# TCDM_02504, WW domain-containing protein, Trypanosoma cruzi

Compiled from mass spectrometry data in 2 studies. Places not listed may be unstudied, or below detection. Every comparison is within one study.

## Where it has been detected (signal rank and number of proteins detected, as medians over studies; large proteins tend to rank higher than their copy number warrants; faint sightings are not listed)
- cultured cells  rank 980 of 3400 (2 studies, 900 to 1100)

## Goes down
- amastigotes vs epimastigotes — Trypanosoma cruzi Sylvio X10 amastigotes purified from infected H9-C2 cardiomyocyte cultures vs Trypanosoma cruzi Sylvio X10 epimastigotes from axenic culture — 7.3-fold (n=4)
- cell-derived trypomastigotes vs epimastigotes — Trypanosoma cruzi Sylvio X10 cell culture-derived trypomastigotes from infected H9-C2 cardiomyocyte cultures vs Trypanosoma cruzi Sylvio X10 epimastigotes from axenic culture — 4.7-fold (n=4)